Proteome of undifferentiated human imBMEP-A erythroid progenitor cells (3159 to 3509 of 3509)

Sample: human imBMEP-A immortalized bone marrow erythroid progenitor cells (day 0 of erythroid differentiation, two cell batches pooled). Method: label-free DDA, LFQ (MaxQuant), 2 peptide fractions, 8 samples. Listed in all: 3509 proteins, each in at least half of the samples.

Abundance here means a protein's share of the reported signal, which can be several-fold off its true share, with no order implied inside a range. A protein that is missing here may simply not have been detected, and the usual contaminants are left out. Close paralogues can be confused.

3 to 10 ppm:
gene	protein
ABCG2	Broad substrate specificity ATP-binding cassette transporter ABCG2
ACAD8	Isobutyryl-CoA dehydrogenase, mitochondrial
ACADS	Short-chain specific acyl-CoA dehydrogenase, mitochondrial
AGMAT	Guanidino acid hydrolase, mitochondrial
AGPAT1	1-acyl-sn-glycerol-3-phosphate acyltransferase alpha
AIRIM	AFG2-interacting ribosome maturation factor
ALDH16A1	Aldehyde dehydrogenase family 16 member A1
ALG3	Dol-P-Man:Man(5)GlcNAc(2)-PP-Dol alpha-1,3-mannosyltransferase
ANKRD28	Serine/threonine-protein phosphatase 6 regulatory ankyrin repeat subunit A
ANLN	Anillin
ANXA5	Annexin A5
APOBEC3B	DNA dC->dU-editing enzyme APOBEC-3B
ARAF	Serine/threonine-protein kinase A-Raf
ARFGEF2	Brefeldin A-inhibited guanine nucleotide-exchange protein 2
ARG2	Arginase-2, mitochondrial
ATE1	Arginyl-tRNA--protein transferase 1
ATG16L1	Autophagy-related protein 16-1
ATL2	Atlastin-2
ATP2C1	Calcium-transporting ATPase type 2C member 1
ATP6AP1	V-type proton ATPase subunit S1
ATP6V1D	V-type proton ATPase subunit D
ATPAF1	ATP synthase mitochondrial F1 complex assembly factor 1
ATRX	Transcriptional regulator ATRX
ATXN3	Ataxin-3
BANF1	Barrier-to-autointegration factor
BAX	Apoptosis regulator BAX
BAZ1A	Bromodomain adjacent to zinc finger domain protein 1A
BCL7A	B-cell CLL/lymphoma 7 protein family member A
BLOC1S4	Biogenesis of lysosome-related organelles complex 1 subunit 4
BLTP3A	Bridge-like lipid transfer protein family member 3A
BMP2K	BMP-2-inducible protein kinase
CAMKV	CaM kinase-like vesicle-associated protein
CAPNS1	Calpain small subunit 1
CCDC134	Coiled-coil domain-containing protein 134
CCDC137	Coiled-coil domain-containing protein 137
CCNB1	G2/mitotic-specific cyclin-B1
CCZ1B/CCZ1	Vacuolar fusion protein CCZ1 homolog B
CD2BP2	CD2 antigen cytoplasmic tail-binding protein 2
CD47	Leukocyte surface antigen CD47
CDC42EP4	Cdc42 effector protein 4
CDYL	Chromodomain Y-like protein
CEP250	Centrosome-associated protein CEP250
CEP43	Centrosomal protein 43
CEP44	Centrosomal protein of 44 kDa
CFB	Complement factor B
CFL2	Cofilin-2
CHAF1B	Chromatin assembly factor 1 subunit B
CHAMP1	Chromosome alignment-maintaining phosphoprotein 1
CHUK	Inhibitor of nuclear factor kappa-B kinase subunit alpha
CLIP1	CAP-Gly domain-containing linker protein 1
CLPTM1	Putative lipid scramblase CLPTM1
CNN2	Calponin-2
CNNM3	Metal transporter CNNM3
CNOT10	CCR4-NOT transcription complex subunit 10
CNOT6L/CNOT6	CCR4-NOT transcription complex subunit 6-like
CNOT7	CCR4-NOT transcription complex subunit 7
COG3	Conserved oligomeric Golgi complex subunit 3
COMMD1	COMM domain-containing protein 1
COMMD4	COMM domain-containing protein 4
COMTD1	Catechol O-methyltransferase domain-containing protein 1
CROT	Peroxisomal carnitine O-octanoyltransferase
CT55	Cancer/testis antigen 55
CTIF	CBP80/20-dependent translation initiation factor
CXXC1	CXXC-type zinc finger protein 1
CYB5B	Cytochrome b5 type B
DCP1A	mRNA-decapping enzyme 1A
DCP1B	mRNA-decapping enzyme 1B
DDX28	Probable ATP-dependent RNA helicase DDX28
DDX31	ATP-dependent DNA helicase DDX31
DERA	Deoxyribose-phosphate aldolase
DFFB	DNA fragmentation factor subunit beta
DHRS7B	Dehydrogenase/reductase SDR family member 7B
DHX33	ATP-dependent RNA helicase DHX33
DICER1	Endoribonuclease Dicer
DIS3L2	DIS3-like exonuclease 2
DOK3	Docking protein 3
DPF2	Zinc finger protein ubi-d4
ECSIT	Evolutionarily conserved signaling intermediate in Toll pathway, mitochondrial
EEF1AKMT2	EEF1A lysine methyltransferase 2
EEF2K	Eukaryotic elongation factor 2 kinase
EIF4ENIF1	Eukaryotic translation initiation factor 4E transporter
ELL	RNA polymerase II elongation factor ELL
EML2	Echinoderm microtubule-associated protein-like 2
ENDOD1	Endonuclease domain-containing 1 protein
EP300/CREBBP	Histone acetyltransferase p300
EPN1	Epsin-1
EPN2	Epsin-2
ERICH1	Glutamate-rich protein 1
ERLEC1	Endoplasmic reticulum lectin 1
ERMAP	Erythroid membrane-associated protein
ERMP1	Endoplasmic reticulum metallopeptidase 1
EXOC8	Exocyst complex component 8
EYA3	Protein phosphatase EYA3
FABP6	Gastrotropin
FAM118A	Protein FAM118A
FBXO6	F-box only protein 6
FHIP2A	FHF complex subunit HOOK interacting protein 2A
FIBP	Acidic fibroblast growth factor intracellular-binding protein
FLNA	Filamin-A
FPGT	Fucose-1-phosphate guanylyltransferase
FRYL	Protein furry homolog-like
GALT	Galactose-1-phosphate uridylyltransferase
GCC2	GRIP and coiled-coil domain-containing protein 2
GFI1B	Zinc finger protein Gfi-1b
GGA2	ADP-ribosylation factor-binding protein GGA2
GLE1	mRNA export factor GLE1
GLG1	Golgi apparatus protein 1
GLUL	Glutamine synthetase
GORASP2	Golgi reassembly-stacking protein 2
GOSR1	Golgi SNAP receptor complex member 1
GPC4/GPC6	Glypican-4
GPCPD1	Glycerophosphocholine phosphodiesterase GPCPD1
GPD2	Glycerol-3-phosphate dehydrogenase, mitochondrial
GPN3	GPN-loop GTPase 3
GRIPAP1	GRIP1-associated protein 1
GRN	Progranulin
GTF2F2	General transcription factor IIF subunit 2
GTF2H1	General transcription factor IIH subunit 1
H1-0	Histone H1.0
HAUS8	HAUS augmin-like complex subunit 8
HDHD2	Haloacid dehalogenase-like hydrolase domain-containing protein 2
HECTD1	E3 ubiquitin-protein ligase HECTD1
HMOX1	Heme oxygenase 1
HNRNPLL	Heterogeneous nuclear ribonucleoprotein L-like
HOMER1	Homer protein homolog 1
HOOK3	Protein Hook homolog 3
HSD17B7	3-keto-steroid reductase/17-beta-hydroxysteroid dehydrogenase 7
IFRD2	Interferon-related developmental regulator 2
ILK	Scaffold protein ILK
IMPA1	Inositol monophosphatase 1
INO80C	INO80 complex subunit C
INPP5D	Phosphatidylinositol 3,4,5-trisphosphate 5-phosphatase 1
INTS11	Integrator complex subunit 11
ITPK1	Inositol-tetrakisphosphate 1-kinase
KAT7	Histone acetyltransferase KAT7
KBTBD8	Kelch repeat and BTB domain-containing protein 8
KCTD5	BTB/POZ domain-containing protein KCTD5
KDM2A	Lysine-specific demethylase 2A
KIF15	Kinesin-like protein KIF15
KIF22	Kinesin-like protein KIF22
KIFBP	KIF-binding protein
KLHL7	Kelch-like protein 7
KYAT3	Kynurenine--oxoglutarate transaminase 3
LAGE3	EKC/KEOPS complex subunit LAGE3
LHPP	Phospholysine phosphohistidine inorganic pyrophosphate phosphatase
LIG1	DNA ligase 1
LSG1	Large subunit GTPase 1 homolog
LSS	Lanosterol synthase
MAD2L1BP	MAD2L1-binding protein
MAP2K4	Dual specificity mitogen-activated protein kinase kinase 4
MAPRE3	Microtubule-associated protein RP/EB family member 3
MBD2	Methyl-CpG-binding domain protein 2
MCRIP1	Mapk-regulated corepressor-interacting protein 1
MDC1	Mediator of DNA damage checkpoint protein 1
MEAF6	Chromatin modification-related protein MEAF6
MINPP1	Multiple inositol polyphosphate phosphatase 1
MIS18A	Protein Mis18-alpha
MORF4L1	Mortality factor 4-like protein 1
MPZL1	Myelin protein zero-like protein 1
MRPL33	Large ribosomal subunit protein bL33m
MRPL35	Large ribosomal subunit protein bL35m
MRPL52	Large ribosomal subunit protein mL52
MSI2	RNA-binding protein Musashi homolog 2
MTFR1L	Mitochondrial fission regulator 1-like
MTR	Methionine synthase
MVK	Mevalonate kinase
NBR1	Next to BRCA1 gene 1 protein
NCKIPSD	NCK-interacting protein with SH3 domain
NFE2	Transcription factor NF-E2 45 kDa subunit
NISCH	Nischarin
NME6	Nucleoside diphosphate kinase 6
NOL12	Nucleolar protein 12
NPL	N-acetylneuraminate lyase
NSMCE3	Non-structural maintenance of chromosomes element 3 homolog
NUDT16L1	Tudor-interacting repair regulator protein
ORC3	Origin recognition complex subunit 3
OSBPL3	Oxysterol-binding protein-related protein 3
OXR1	Oxidation resistance protein 1
PAK4	Serine/threonine-protein kinase PAK 4
PAXBP1	PAX3- and PAX7-binding protein 1
PAXIP1	PAX-interacting protein 1
PDE6D	Retinal rod rhodopsin-sensitive cGMP 3',5'-cyclic phosphodiesterase subunit delta
PDPR	Pyruvate dehydrogenase phosphatase regulatory subunit, mitochondrial
PDRG1	p53 and DNA damage-regulated protein 1
PDXDC1	Pyridoxal-dependent decarboxylase domain-containing protein 1
PEX3	Peroxisomal biogenesis factor 3
PEX5	Peroxisomal targeting signal 1 receptor
PGM2L1	Glucose 1,6-bisphosphate synthase
PGPEP1	Pyroglutamyl-peptidase 1
PHC2	Polyhomeotic-like protein 2
PI4K2A	Phosphatidylinositol 4-kinase type 2-alpha
PIGU	GPI-anchor transamidase component PIGU
PIK3R2	Phosphatidylinositol 3-kinase regulatory subunit beta
PIK3R4	Phosphoinositide 3-kinase regulatory subunit 4
PLCG1	1-phosphatidylinositol 4,5-bisphosphate phosphodiesterase gamma-1
PLCL2	Inactive phospholipase C-like protein 2
PLEC	Plectin
PLGRKT	Plasminogen receptor (KT)
PLK1	Serine/threonine-protein kinase PLK1
PLS1	Plastin-1
POLD1	DNA polymerase delta catalytic subunit
POLD3	DNA polymerase delta subunit 3
POLR2M	DNA-directed RNA polymerase II subunit GRINL1A
PON2	Serum paraoxonase/arylesterase 2
POP4	Ribonuclease P protein subunit p29
PPFIBP2	Liprin-beta-2
PPIL2	RING-type E3 ubiquitin-protein ligase PPIL2
PPP1R9B	Neurabin-2
PPP6R2	Serine/threonine-protein phosphatase 6 regulatory subunit 2
PPT1	Palmitoyl-protein thioesterase 1
PREB	Guanine nucleotide-exchange factor SEC12
PRIM1	DNA primase small subunit
PRIM2	DNA primase large subunit
PRKCD	Protein kinase C delta type
PRPF39	Pre-mRNA-processing factor 39
PRUNE1	Exopolyphosphatase PRUNE1
PSMC3IP	Homologous-pairing protein 2 homolog
PTPN7	Tyrosine-protein phosphatase non-receptor type 7
RAB23	Ras-related protein Rab-23
RAB5A	Ras-related protein Rab-5A
RANBP6	Ran-binding protein 6
RANBP9	Ran-binding protein 9
RAPGEF2	Rap guanine nucleotide exchange factor 2
RBKS	Ribokinase
RBM27	RNA-binding protein 27
RBPJ	Recombining binding protein suppressor of hairless
RCC1L	RCC1-like G exchanging factor-like protein
RFX5	DNA-binding protein RFX5
RIPOR1	Rho family-interacting cell polarization regulator 1
RNASEH2B	Ribonuclease H2 subunit B
RNF5	E3 ubiquitin-protein ligase RNF5
RPA3	Replication protein A 14 kDa subunit
RPRD2	Regulation of nuclear pre-mRNA domain-containing protein 2
RRM2	Ribonucleoside-diphosphate reductase subunit M2
RSAD1	Radical S-adenosyl methionine domain-containing protein 1, mitochondrial
SAP30	Histone deacetylase complex subunit SAP30
SCRN2	Secernin-2
SCRN3	Secernin-3
SCYL2	SCY1-like protein 2
SEL1L	Protein sel-1 homolog 1
SETD1A	Histone-lysine N-methyltransferase SETD1A
SGTA	Small glutamine-rich tetratricopeptide repeat-containing protein alpha
SIRT1	NAD-dependent protein deacetylase sirtuin-1
SIRT2	NAD-dependent protein deacetylase sirtuin-2
SKIC2	Superkiller complex protein 2
SLC19A2	Thiamine transporter 1
SMAP2	Stromal membrane-associated protein 2
SMC5	Structural maintenance of chromosomes protein 5
SMYD5	Protein-lysine N-trimethyltransferase SMYD5
SNAP23	Synaptosomal-associated protein 23
SPC25	Kinetochore protein Spc25
SPTLC1	Serine palmitoyltransferase 1
STAT5A	Signal transducer and activator of transcription 5A
STAU1	Double-stranded RNA-binding protein Staufen homolog 1
STK3	Serine/threonine-protein kinase 3
STK4	Serine/threonine-protein kinase 4
STX18	Syntaxin-18
STX4	Syntaxin-4
STX5	Syntaxin-5
SUGP1	SURP and G-patch domain-containing protein 1
TAF6	Transcription initiation factor TFIID subunit 6
TAF7	Transcription initiation factor TFIID subunit 7
TBC1D13	TBC1 domain family member 13
TGS1	Trimethylguanosine synthase
THAP11	THAP domain-containing protein 11
THEM4	Acyl-coenzyme A thioesterase THEM4
TIMELESS	Protein timeless homolog
TIMM17A	Mitochondrial import inner membrane translocase subunit Tim17-A
TLE1/TLE4	Transducin-like enhancer protein 1
TMED1	Transmembrane emp24 domain-containing protein 1
TMEM14C	Transmembrane protein 14C
TMEM63B	Mechanosensitive cation channel TMEM63B
TOM1	Target of Myb1 membrane trafficking protein
TONSL	Tonsoku-like protein
TRAF6	TNF receptor-associated factor 6
TRMT10A	tRNA methyltransferase 10 homolog A
TRMT11	tRNA (guanine(10)-N(2))-methyltransferase TRMT11
TRMT61B	tRNA (adenine(58)-N(1))-methyltransferase, mitochondrial
TSEN34	tRNA-splicing endonuclease subunit Sen34
TTC5	Tetratricopeptide repeat protein 5
TTI2	TELO2-interacting protein 2
TXNIP	Thioredoxin-interacting protein
TYMS	Thymidylate synthase
UBAC1	Ubiquitin-associated domain-containing protein 1
UBE2Q1	Ubiquitin-conjugating enzyme E2 Q1
UBQLN2	Ubiquilin-2
UBXN6	UBX domain-containing protein 6
UFSP2	Ufm1-specific protease 2
URB1	Nucleolar pre-ribosomal-associated protein 1
UXT	Protein UXT
VPS11	Vacuolar protein sorting-associated protein 11 homolog
VPS18	Vacuolar protein sorting-associated protein 18 homolog
VPS36	Vacuolar protein-sorting-associated protein 36
VPS39	Vam6/Vps39-like protein
VPS45	Vacuolar protein sorting-associated protein 45
VPS72	Vacuolar protein sorting-associated protein 72 homolog
WDR73	Integrator complex assembly factor WDR73
WDR89	WD repeat-containing protein 89
XRN1	5'-3' exoribonuclease 1
ZC3H13	Zinc finger CCCH domain-containing protein 13
ZCCHC17	Zinc finger CCHC domain-containing protein 17
ZFYVE21	Zinc finger FYVE domain-containing protein 21
ZNF24	Zinc finger protein 24
ZNF346	Zinc finger protein 346
ZNF511	Zinc finger protein 511
ZNF574	Zinc finger protein 574
ZNF830	Zinc finger protein 830
ZNRD2	Protein ZNRD2

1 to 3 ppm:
symbol	protein name
ADA	Adenosine deaminase
AGFG2	Arf-GAP domain and FG repeat-containing protein 2
APOE	Apolipoprotein E
ARAP1	Arf-GAP with Rho-GAP domain, ANK repeat and PH domain-containing protein 1
ARHGEF2	Rho guanine nucleotide exchange factor 2
ATP6V0A1	V-type proton ATPase 116 kDa subunit a 1
C11orf96	Uncharacterized protein C11orf96
CA1	Carbonic anhydrase 1
CDAN1	Codanin-1
CEP85	Centrosomal protein of 85 kDa
CSRP1	Cysteine and glycine-rich protein 1
EHHADH	Peroxisomal bifunctional enzyme
EIF2AK2	Interferon-induced, double-stranded RNA-activated protein kinase
EXD2	Exonuclease 3'-5' domain-containing protein 2
GPN2	GPN-loop GTPase 2
GSN	Gelsolin
IL18	Interleukin-18
IQGAP1	Ras GTPase-activating-like protein IQGAP1
MORC3	MORC family CW-type zinc finger protein 3
MPV17	Mitochondrial inner membrane protein Mpv17
NDC80	Kinetochore protein NDC80 homolog
OSBPL11	Oxysterol-binding protein-related protein 11
QSOX2	Sulfhydryl oxidase 2
REPS2	RalBP1-associated Eps domain-containing protein 2
RIPK1	Receptor-interacting serine/threonine-protein kinase 1
RMND5A	E3 ubiquitin-protein transferase RMND5A
TBC1D4	TBC1 domain family member 4
TFB1M	Dimethyladenosine transferase 1, mitochondrial
TFB2M	Dimethyladenosine transferase 2, mitochondrial
USP34	Ubiquitin carboxyl-terminal hydrolase 34
VPS4B	Vacuolar protein sorting-associated protein 4B
WASHC2C	WASH complex subunit 2C
WASHC3	WASH complex subunit 3
ZFAND2B	AN1-type zinc finger protein 2B

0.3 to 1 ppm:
gene	name
ATAD2	ATPase family AAA domain-containing protein 2
DYSF	Dysferlin
IRF2BPL	Probable E3 ubiquitin-protein ligase IRF2BPL
PLCB3	1-phosphatidylinositol 4,5-bisphosphate phosphodiesterase beta-3
VCL	Vinculin

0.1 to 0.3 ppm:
gene	protein
ALDH1A1	Aldehyde dehydrogenase 1A1
ANXA1	Annexin A1
EPX	Eosinophil peroxidase

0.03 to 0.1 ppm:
symbol	protein
LCP1	Plastin-2